## AFG3L2 AFG3 like matrix AAA peptidase subunit 2, Sus scrofa

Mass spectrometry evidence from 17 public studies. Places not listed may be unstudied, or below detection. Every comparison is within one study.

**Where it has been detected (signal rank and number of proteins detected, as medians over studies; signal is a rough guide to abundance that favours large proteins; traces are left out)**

- anterior pituitary cells	rank 220 of 6400 (1 study)
- left ventricle	rank 290 of 5000 (1 study)
- right ventricle	rank 310 of 5000 (1 study)
- right atrium	rank 380 of 5200 (1 study)
- left atrium	rank 440 of 5200 (1 study)
- lung	rank 180 of 920 (1 study)
- granulosa cells	rank 420 of 3700 (2 studies, 390 to 440)
- caudate nucleus	rank 680 of 5100 (1 study)
- bladder urothelium	rank 240 of 490 (1 study)
- heart	rank 570 of 2400 (1 study)
- heart	rank 500 of 1400 (1 study)
- pancreatic ductal organoids	rank 1300 of 8300 (1 study)
- cerebral cortex	rank 1000 of 4600 (1 study)
- heart left ventricle	rank 690 of 1300 (1 study)
- pancreas	rank 1600 of 6500 (2 studies)
- longissimus dorsi muscle	rank 1400 of 5100 (1 study)
- skeletal muscle	rank 1500 of 3000 (1 study)
- peripheral blood mononuclear cells	rank 1500 of 2800 (1 study)
- lung	rank 2500 of 6100 (1 study)